## birA (biotin--[biotin carboxyl-carrier protein] ligase), Bordetella pertussis

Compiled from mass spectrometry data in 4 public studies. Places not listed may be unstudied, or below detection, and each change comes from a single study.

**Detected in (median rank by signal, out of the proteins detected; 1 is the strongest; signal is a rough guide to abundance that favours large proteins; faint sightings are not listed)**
• cultured cells  #680 of 1500 (3 studies, 590 to 940)

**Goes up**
• iron-depleted vs iron-replete medium, wild type [Bordetella pertussis Tohama I cultured in Steiner-Scholte medium]: quantified only in WT iron-depleted (n=4)

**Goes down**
• hfq deletion vs wild type, both in iron-depleted medium [Bordetella pertussis Tohama I cultured in Steiner-Scholte medium]: 22x (n=4)